# Ppm1h, Protein phosphatase 1H in Rattus norvegicus

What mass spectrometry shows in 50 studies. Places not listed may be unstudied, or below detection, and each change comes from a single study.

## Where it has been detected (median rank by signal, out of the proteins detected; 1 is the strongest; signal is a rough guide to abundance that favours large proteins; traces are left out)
• INS-1 cells — no. 720 of 5000 (1 study)
• neocortex — no. 790 of 3300 (1 study)
• hippocampus — no. 1100 of 4200 (10 studies, middle half 910 to 1300)
• visual cortex — no. 760 of 1900 (1 study)
• cerebellum molecular layer — no. 1300 of 5100 (1 study)
• nucleus accumbens — no. 1500 of 5900 (2 studies, 1400 to 1500)
• spinal cord — no. 1400 of 5500 (4 studies, 210 to 2800)
• brain — no. 1100 of 3300 (8 studies, middle half 980 to 1400)
• medial amygdala — no. 1400 of 4500 (1 study)
• lateral septum — no. 1300 of 3800 (1 study)
• cerebral cortex — no. 1400 of 3900 (1 study)
• cerebellar white matter — no. 1600 of 4900 (1 study)
• neurointermediate lobe of pituitary — no. 2000 of 7400 (2 studies)
• cortical neurons — no. 1600 of 4700 (1 study)
• frontal cortex — no. 1800 of 5800 (2 studies, 1500 to 2100)
• medial prefrontal cortex — no. 1600 of 4500 (1 study)
• prostate — no. 1900 of 3900 (1 study)
• kidney tubules — no. 2600 of 5900 (1 study)
• kidney — no. 3100 of 6200 (4 studies, 1600 to 3200)
• NR8383 cells — no. 3200 of 6000 (1 study)
• glomerulus — no. 3300 of 6200 (1 study)
• trigeminal ganglion — no. 2900 of 4800 (1 study)
• cultured neuronal cells — no. 3400 of 6300 (1 study)
• INS-1E cells — no. 4400 of 10000 (1 study)
• submandibular gland — no. 3100 of 4700 (1 study)

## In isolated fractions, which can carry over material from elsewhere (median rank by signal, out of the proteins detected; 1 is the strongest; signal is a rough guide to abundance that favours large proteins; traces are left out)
• brain, synaptic vesicles — no. 230 of 3200 (1 study)
• cultured neurons, membranes — no. 380 of 2300 (1 study)
• hippocampus, synaptoneurosomes — no. 1000 of 3800 (1 study)

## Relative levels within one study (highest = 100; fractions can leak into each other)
• brain 100, kidney 29, lung 21, spleen 19, down to heart 5
• fractions of INS-1E cells: cytoplasm 100, whole 60, membranes 32, nucleus 21

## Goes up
• 3D spheroid culture vs 2D monolayer culture, in primary cells from DMBA-induced mammary tumours of female Wistar rats, expanded in culture: 2.7-fold (n=5)

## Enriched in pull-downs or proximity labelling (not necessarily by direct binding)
• wild-type 14-3-3 pull-down vs K49E mutant 14-3-3 pull-down, both with vehicle, in GST-14-3-3 epsilon pull-downs from cortical neuron lysate of embryonic rats: quantified only in WT vehicle (n=3)

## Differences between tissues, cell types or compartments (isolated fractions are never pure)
• synaptic vesicle fraction vs synaptosome fraction, in Rattus norvegicus brain: 2.6-fold higher (n=3)
• membrane fraction vs total lysate, in Rattus norvegicus INS-1E cells: 2.3-fold lower (n=3)
• nucleus vs total lysate, in Rattus norvegicus INS-1E cells: 3-fold lower (n=3)
• liver vs brain, in Rattus norvegicus: 5.6-fold lower (n=8, technical repeats)

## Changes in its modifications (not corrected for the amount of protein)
• S123 phosphorylation (Q5M821): tacrolimus vs DMSO/PEG vehicle, in kidney of Wistar rats: 1.3-fold lower (n=5)
• T113 phosphorylation (Q5M821): tacrolimus vs DMSO/PEG vehicle, in kidney of Wistar rats: 1.4-fold lower (n=5)